IFT140, Intraflagellar transport protein 140 homolog, Homo sapiens

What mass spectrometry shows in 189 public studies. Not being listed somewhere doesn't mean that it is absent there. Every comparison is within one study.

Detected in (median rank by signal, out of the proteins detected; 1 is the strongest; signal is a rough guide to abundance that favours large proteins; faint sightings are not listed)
T-REx-293 cells  no. 190 of 8900 (1 study)
testis  no. 550 of 5700 (1 study)
OVCAR-8 cells  no. 900 of 6000 (1 study)
small airway  no. 760 of 2600 (1 study)
nasal epithelium ALI culture  no. 1000 of 4300 (1 study)
nasal epithelium ALI culture (Homo sapiens with Severe acute respiratory syndrome coronavirus 2)  no. 1100 of 4300 (1 study)
bronchial epithelial cells  no. 990 of 3700 (1 study)
iPSC-derived neural cells  no. 1600 of 8300 (1 study)
D283 Med cells  no. 2100 of 9600 (1 study)
bronchoalveolar lavage fluid  no. 1500 of 4600 (1 study)
sperm  no. 1600 of 5000 (5 studies, 1000 to 2600)
air-liquid interface bronchial epithelial cultures (Homo sapiens with Rhinovirus C)  no. 1100 of 1900 (1 study)
colorectal tumor  no. 2600 of 10000 (1 study)
honeycomb cyst airway  no. 1500 of 3500 (1 study)
nasal mucosa  no. 1700 of 4000 (1 study)
embryoid bodies  no. 2400 of 7200 (1 study)
MFM223 and MDA-MB-231 cells  no. 2400 of 6900 (1 study)
skeletal muscle fibers  no. 1500 of 2800 (2 studies, 940 to 2100)
iPSC-derived astrocytes  no. 2600 of 6800 (2 studies, 2400 to 2800)
kidney  no. 2400 of 5400 (2 studies, 1700 to 3000)
articular chondrocytes  no. 2800 of 7200 (1 study)
soleus muscle  no. 2500 of 5800 (1 study)
iPSC-derived astrocytes (Homo sapiens with JC polyomavirus)  no. 2900 of 7600 (1 study)
kidney tubular epithelial cells  no. 3300 of 9200 (1 study)
retinal pigment epithelium  no. 3000 of 7100 (1 study)
neural progenitor cells  no. 3100 of 7500 (2 studies, 2700 to 3500)
differentiated neural progenitor cells  no. 2900 of 5900 (1 study)
iPSC-derived neuronal cells  no. 3400 of 7600 (1 study)
prefrontal cortex  no. 3600 of 8500 (1 study)
lentoid bodies  no. 3600 of 8700 (1 study)
differentiated neurons  no. 2200 of 3200 (1 study)
QBI-293 cells  no. 3300 of 7000 (1 study)
glioblastoma cells  no. 3400 of 7200 (3 studies, 3100 to 5700)
foreskin fibroblasts  no. 3400 of 7200 (1 study)
iPSC-derived midbrain progenitor cells  no. 3300 of 6700 (1 study)
embryonic stem cells  no. 3900 of 9300 (2 studies, 3600 to 4200)
RKO cells  no. 3400 of 7000 (1 study)
SH-SY5Y cells  no. 4000 of 9400 (5 studies, 3200 to 6600)
iPSC-derived retinal pigment epithelium  no. 3600 of 7600 (1 study)
Mast97 cells  no. 3900 of 8700 (1 study)
skin tumor  no. 3400 of 6500 (1 study)
Ishikawa cells  no. 3500 of 6800 (1 study)
HEK293T cells  no. 3800 of 7800 (7 studies, 2600 to 5400)
GSC456 glioblastoma stem cells  no. 3600 of 7000 (1 study)
valve interstitial cells  no. 3800 of 7600 (1 study)
Jurkat cells  no. 3800 of 7700 (1 study)
synovial membrane  no. 3600 of 7000 (1 study)
ARPE-19 cells  no. 3900 of 8300 (1 study)
mesangial cells  no. 3600 of 6800 (1 study)
tumor  no. 3500 of 6200 (1 study)
mammary xenograft tumor (Homo sapiens with Mus musculus)  no. 4000 of 8100 (1 study)
induced neurons  no. 4100 of 8100 (2 studies, 3600 to 4600)
cerebral organoids  no. 3800 of 6800 (5 studies, 1600 to 4400)
mesenchymal stem cells  no. 3800 of 6900 (2 studies, 3600 to 4000)
midbrain organoids  no. 3600 of 6300 (1 study)
MAST109 cells  no. 4300 of 8700 (1 study)
2-cell embryo  no. 3600 of 6100 (1 study)
pancreatic neuroendocrine neoplasm  no. 3900 of 7000 (1 study)
MCF7 cells  no. 4300 of 8300 (4 studies, 1300 to 5000)
telencephalic organoids  no. 3600 of 5900 (1 study)
kidney tubules  no. 3300 of 5000 (1 study)
cultured adipocytes  no. 3600 of 6000 (1 study)
renal proximal tubular epithelial cells  no. 4100 of 7500 (1 study)
kidney tubulointerstitium  no. 3900 of 6800 (1 study)
germinal vesicle oocytes  no. 3800 of 6000 (1 study)
U2OS cells  no. 4200 of 7600 (2 studies, 4000 to 4400)
Merkel cell carcinoma xenograft tumor (Homo sapiens with Mus musculus)  no. 5000 of 11000 (1 study)
NCI-H660 cells  no. 4700 of 9500 (1 study)
LNCaP cells  no. 4300 of 7600 (2 studies)
BT-549 cells  no. 4200 of 7200 (2 studies, 3900 to 4500)
TIG-3 cells  no. 4000 of 6700 (1 study)
renal proximal tubular epithelial cells (Homo sapiens with BK polyomavirus)  no. 4300 of 7500 (1 study)
craniopharyngioma  no. 3700 of 5300 (1 study)
KCNR cells  no. 4700 of 8700 (1 study)
iPSC-derived neurons  no. 4600 of 8100 (3 studies, 4500 to 5200)
synovial fibroblasts  no. 3900 of 6000 (1 study)
PSN1 cells  no. 4900 of 8900 (1 study)
iPSC-derived cardiomyocytes  no. 4800 of 8600 (2 studies, 3900 to 5800)
MD55A3 cells  no. 4600 of 7700 (1 study)
induced pluripotent stem cells  no. 4700 of 8000 (5 studies, 2900 to 5200)
PEO1 cells  no. 4200 of 6300 (1 study)
A549 cells  no. 4600 of 7400 (7 studies, 2800 to 6000)
HEK293 cells  no. 4600 of 7700 (12 studies, middle half 3700 to 5000)
white matter  no. 4400 of 6900 (1 study)
adrenal gland  no. 4500 of 6900 (2 studies, 4400 to 4500)
pancreatic islets  no. 4500 of 6900 (1 study)
HEK293 Flp-In cells  no. 5000 of 8400 (1 study)
PC-3 cells  no. 5200 of 9000 (1 study)
SaOS-2 cells  no. 4600 of 7000 (1 study)
cancer cell lines  no. 4700 of 7300 (1 study)
DAOY cells  no. 4700 of 7000 (1 study)
medulloblastoma  no. 4900 of 7700 (2 studies, 4500 to 5300)
GAMG cells  no. 4600 of 6600 (1 study)
MEG-01 cells  no. 4900 of 7400 (1 study)
osteoblasts  no. 4800 of 7100 (1 study)
LS180 cells  no. 6000 of 11000 (1 study)
prostate cancer cells  no. 5600 of 9600 (1 study)
HCT116 cells  no. 5500 of 9000 (3 studies, 4500 to 6700)
A375 cells  no. 5300 of 8100 (3 studies, 5000 to 5400)
endothelial colony forming cells  no. 5400 of 8300 (1 study)
T-ALL cells  no. 5100 of 7500 (1 study)
A2780 cells  no. 5100 of 7300 (1 study)
melanoma cells  no. 5100 of 7400 (1 study)
medulloblastoma tumor  no. 5400 of 8300 (1 study)
breast  no. 5100 of 7300 (1 study)
HT-29 cells  no. 5700 of 9100 (3 studies, 3000 to 6500)
iPSC-derived dopaminergic neurons  no. 5800 of 8800 (1 study)
SW1463 cells  no. 5800 of 8600 (1 study)
ovarian tumor  no. 6000 of 8900 (1 study)
HUVEC  no. 5900 of 8500 (1 study)
kidney endothelial cells  no. 5900 of 8500 (1 study)
Huh7 cells  no. 6600 of 10000 (2 studies, 6000 to 7200)
SK-MEL-28 cells  no. 6900 of 11000 (1 study)

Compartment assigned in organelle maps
cytosol, including cytoskeleton  HCC827 cells, MCF7 cells, NCI-H322 cells, U251 cells
cytosol  NCI-H727 cells, HEK293 cells

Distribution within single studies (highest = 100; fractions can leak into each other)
biliary tract cancer cell lines 100, central nervous system cancer cell lines 70, kidney cancer cell lines 63, soft tissue cancer cell lines 59, down to haematopoietic and lymphoid cancer cell lines 32
HCC1419 cells 100, CAL-51 cells 69, T47D cells 63, MCF7 cells 52, down to SUM149PT cells 29
embryoid bodies 100, foreskin fibroblasts 70, induced pluripotent stem cells 53
MOLT-14 cells 100, LC4-1 cells 81, MOLT-3 cells 73, MOLT-4 cells 72, down to HPB-ALL cells 31

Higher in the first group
22Rv1 prostate cancer cells vs benign RWPE-1 cells, both in MEM, in human 22Rv1 prostate cancer cells vs human RWPE-1 benign prostate epithelial cells: quantified only in 22Rv1 (n=3)
gefitinib (48 h) vs untreated, both with control siRNA, in human A431 epidermoid carcinoma cells: 1.3× (n=3)
cortical organoids (IDMA medium) vs undifferentiated iPSCs, in 10-week cortical organoids differentiated from human induced pluripotent stem cells vs human induced pluripotent stem cells (UCLiOO017-A-1 line): quantified only in IDMA organoid (n=3)
14 days of differentiation (PBS) vs undifferentiated, in human neural stem cells differentiated in culture for 14 days vs human neural stem cells in culture: 1.6× (n=3)
30 days of differentiation vs undifferentiated stem cells, in human neocortex-derived neuroepithelial stem cell cultures: 12× (n=3)
60 days of differentiation vs undifferentiated stem cells, in human neocortex-derived neuroepithelial stem cell cultures: 13× (n=3)
90 days of differentiation vs undifferentiated stem cells, in human neocortex-derived neuroepithelial stem cell cultures: 9.9× (n=3)
120 days of differentiation vs undifferentiated stem cells, in human neocortex-derived neuroepithelial stem cell cultures: 8.7× (n=2)
embryoid bodies vs iPSCs, in embryoid bodies differentiated from human hi12 iPSCs vs human hi12 induced pluripotent stem cells: 1.8× (n=3)
embryoid body differentiation vs undifferentiated stem cells, in embryoid bodies differentiated from human H9 embryonic stem cells vs human H9 embryonic stem cells: 1.5× (n=3)
5 µM FRB44 vs untreated, in patient-derived GNS166 glioma stem cells cultured as adherent neural stem cell cultures: 1.7× (n=4)
doxycycline-induced SPG7 E409Q vs uninduced (DMSO), in human HEK cells with inducible His-tagged SPG7: 1.6× (n=5)
serum starvation (0.01% FBS, 1 day) vs complete medium, in proliferative early-passage human IMR90 lung fibroblasts: 2× (n=3)
Ngn2-induced neurons (18 days) vs hiPSCs, in human hiPSC-derived Ngn2-induced neurons vs human hiPSCs: 2× (n=2)
day 6 vs day 0 of neuronal differentiation, in H9 human embryonic stem cells differentiating into induced neurons by NGN2 induction: 1.3× (n=2)
day 7 of neuronal induction vs undifferentiated iPSCs, in human iPSC-derived cells carrying doxycycline-inducible NGN2, cultured feeder-free: 1.9× (n=3)
day 14 of neuronal induction vs undifferentiated iPSCs, in human iPSC-derived cells carrying doxycycline-inducible NGN2, cultured feeder-free: 2.6× (n=3)
day 3 of neuronal differentiation vs undifferentiated iPSCs, in human KOLF2.1J iPSCs differentiated into neurons in culture: 2.1× (n=5)
day 7 of neuronal differentiation vs undifferentiated iPSCs, in human KOLF2.1J iPSCs differentiated into neurons in culture: 3.8× (n=5)
day 10 of neuronal differentiation vs undifferentiated iPSCs, in human KOLF2.1J iPSCs differentiated into neurons in culture: 5.8× (n=5)
day 14 of neuronal differentiation vs undifferentiated iPSCs, in human KOLF2.1J iPSCs differentiated into neurons in culture: 7.5× (n=5); this study has 2 more such comparisons
differentiation day 3 (72 h) vs proliferating myoblasts (day -1), in immortalized human KM155C25 skeletal muscle satellite cells: 1.3× (n=3)
differentiation day 4 (96 h) vs proliferating myoblasts (day -1), in immortalized human KM155C25 skeletal muscle satellite cells: 1.3× (n=3)
LNCaP prostate cancer cells vs benign RWPE-1 cells, both in MEM, in human LNCaP prostate cancer cells vs human RWPE-1 benign prostate epithelial cells: quantified only in LNCaP (n=3)
day 15 of differentiation vs day 0, wild type, in human LUHMES cells differentiated towards neurons in culture: 2.1× (n=3)
EZH2 inhibitor vs DMSO, in human OCI-Ly18 diffuse large B cell lymphoma cells: 1.6× (n=4)
DOT1L inhibitor plus EZH2 inhibitor vs DMSO, in human OCI-Ly18 diffuse large B cell lymphoma cells: 1.8× (n=4)
PC3 prostate cancer cells vs benign RWPE-1 cells, both in MEM, in human PC3 prostate cancer cells vs human RWPE-1 benign prostate epithelial cells: quantified only in PC3 (n=3)
day 3 vs day 0 of neuronal induction, 2D culture, in human ReNcell neural stem cells differentiated into neurons: 1.6× (n=2)
day 8 vs day 0 of neuronal induction, 2D culture, in human ReNcell neural stem cells differentiated into neurons: 1.8× (n=2)
day 18 vs day 0 of neuronal induction, 2D culture, in human ReNcell neural stem cells differentiated into neurons: 1.6× (n=2)
heterozygous USP7 knockout vs wild type, differentiated, in human SH-SY5Y neuroblastoma cells: 3× (n=3)
SW620 vs SW480 cells, in human SW620 colorectal adenocarcinoma cells vs human SW480 colorectal adenocarcinoma cells: 1.7× (n=3)

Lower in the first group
CR-1-31-B (10 nM, 36 h) vs DMSO, in human A375 melanoma cells: 1.6× (n=4)
alpha variant SARS-CoV-2 (7 days) vs not infected, in human Calu-3 lung adenocarcinoma cells: 1.4× (n=3)
STIL vs FOXJ1-negative epithelium, in laser-microdissected epithelial cells from human fallopian tube lesions and high-grade serous carcinoma: 2.4× (n=8)
p53 signature vs FOXJ1-negative epithelium, in laser-microdissected epithelial cells from human fallopian tube lesions and high-grade serous carcinoma: 2.1× (n=5)
invasive carcinoma vs FOXJ1-negative epithelium, in laser-microdissected epithelial cells from human fallopian tube lesions and high-grade serous carcinoma: 3.4× (n=6)
BRG1 knockout after 8 months vs early time point, in human HCT116 colorectal cancer cells: 1.4× (n=2)
CB039 (24 h) vs DMSO, in human HCT-116 colon cancer cells: 2× (n=4)
CB093 (24 h) vs DMSO, in human HCT-116 colon cancer cells: 1.6× (n=4)
chronic heat stress 39 °C for 1 day vs 37 °C, wild type, in human HEK293T cells: 1.6× (n=3)
chronic heat stress 39 °C for 1 day vs 37 °C, Hsp90α knockout, in human HEK293T cells: 1.7× (n=3)
14 days on 3D PDMS scaffolds vs day 0, in CD34-positive hematopoietic stem cells from mobilized peripheral blood of healthy donors, expanded in vitro: 3.4× (n=4)
day 4 of differentiation vs day 0 iPSCs, in human Ff-I01 iPSCs differentiated into hepatocyte-like cells in 2D culture: 1.7× (n=2)
day 7 of differentiation vs day 0 iPSCs, in human Ff-I01 iPSCs differentiated into hepatocyte-like cells in 2D culture: 2.4× (n=3)
day 9 of differentiation vs day 0 iPSCs, in human Ff-I01 iPSCs differentiated into hepatocyte-like cells in 2D culture: 1.8× (n=3)
day 11 of differentiation vs day 0 iPSCs, in human Ff-I01 iPSCs differentiated into hepatocyte-like cells in 2D culture: 1.8× (n=3); this study has 3 more such comparisons
basal-out suspension culture vs Matrigel culture, both in differentiation medium for 6 days, in human jejunal enteroids derived from adult stem cells: quantified only in Matrigel enteroids (n=4)
apical-out suspension culture vs Matrigel culture, both in differentiation medium for 6 days, in human jejunal enteroids derived from adult stem cells: quantified only in Matrigel enteroids (n=4)
tamoxifen-resistant (TAMR) vs parental, both serum-starved and unstimulated, in human MCF7 breast cancer cells: 2.4× (n=3)
JNJ-64619178 plus indisulam (96 h) vs DMSO, in human PSN1 pancreatic cancer cells: 1.6× (n=8)
palbociclib alone (enlarged) vs palbociclib plus Torin1 for 6 days, in human RPE1 cells arrested in G1 with palbociclib: 2.3× (n=3)
differentiated vs undifferentiated, wild type, in human SH-SY5Y neuroblastoma cells: 1.7× (n=3)
temozolomide for 6 days vs untreated, in human U251 glioblastoma cells under continuous temozolomide treatment: 1.7× (n=5)
temozolomide for 10 days vs untreated, in human U251 glioblastoma cells under continuous temozolomide treatment: 1.7× (n=5)
temozolomide for 21 days vs untreated, in human U251 glioblastoma cells under continuous temozolomide treatment: 2.4× (n=5)
H2O2 (60 min) vs untreated, in chromatin fraction of human U2OS cells: quantified only in untreated (n=4)

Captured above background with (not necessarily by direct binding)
TurboID-HMGB2 pull-down vs nuclear-localized TurboID control, in streptavidin pull-downs of biotinylated proteins from human A375 melanoma cells expressing TurboID-HMGB2 vs streptavidin pull-downs of biotinylated proteins from human A375 melanoma cells expressing nuclear-localized TurboID: 2× (n=3)
3xFLAG-AMBRA1 pull-down vs 3xFLAG alone, both with pevonedistat, in anti-FLAG pull-downs from human BT-12 atypical teratoid rhabdoid tumor cells: 2.9× (n=5)
3xFLAG-AMBRA1 pull-down vs 3xFLAG alone, both with pevonedistat, in anti-FLAG pull-downs from human BT-16 atypical teratoid rhabdoid tumor cells: 3.7× (n=5)
3xFLAG-AMBRA1 pull-down vs 3xFLAG alone, both with pevonedistat, in anti-FLAG pull-downs from human CHLA-266 atypical teratoid rhabdoid tumor cells: 2.5× (n=5)
L444P GCase pull-down vs empty vector control, in anti-FLAG pull-downs from human Flp-In T-REx HEK293 cells inducibly expressing V5-FLAG-tagged GCase or empty vector: 3.4× (n=2)
wild-type IFT140 pull-down vs RAF1 control pull-down, in Strep/Flag affinity pull-downs from stable HEK293 cells: 160× (n=36)
GFP-TRIB3 pull-down vs GFP alone, in anti-GFP pull-downs from human HEK293T cells transiently expressing GFP-fusion proteins: quantified only in TRIB3 WT (n=3)
GFP-TRIB3 N-terminal deletion pull-down vs GFP alone, in anti-GFP pull-downs from human HEK293T cells transiently expressing GFP-fusion proteins: quantified only in TRIB3 dN (n=3)
GFP-TRIB3 C-terminal deletion pull-down vs GFP alone, in anti-GFP pull-downs from human HEK293T cells transiently expressing GFP-fusion proteins: quantified only in TRIB3 dC (n=3)
LCA5 pull-down vs RAF1 control pull-down, in Cas9 control cells, in Strep/FLAG-tag pull-downs from human HEK293T cells: 4.3× (n=4)
LCA5 pull-down vs RAF1 control pull-down, in TTC30B knockout cells, in Strep/FLAG-tag pull-downs from human HEK293T cells: 11× (n=4)
wild-type ZFP36L1-APEX2 pull-down vs GFP-APEX2 control, in streptavidin pull-downs of APEX2-labelled proteins from human HEK293T cells expressing APEX2 fusion constructs: 2.7× (n=3)

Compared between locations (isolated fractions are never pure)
FOXJ1-positive vs FOXJ1-negative epithelium, in laser-microdissected epithelial cells from human fallopian tube lesions and high-grade serous carcinoma: 2.9× higher (n=25)

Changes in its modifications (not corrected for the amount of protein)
K1218 acetylation (Q96RY7): MS-275 (3 µM, 6 h) vs untreated, in human HAP1 cells: 1.3× lower (n=3)
S190 phosphorylation (Q96RY7): 30 min anti-IgM stimulation vs unstimulated, both with DMSO solvent, in human BL-2 Burkitt lymphoma cells: 1.6× higher (n=2)
S360 phosphorylation (Q96RY7): vvDD-IL2 vaccinia virus infection vs mock, in human PANC-1 pancreatic carcinoma cells: 1.5× lower (n=4)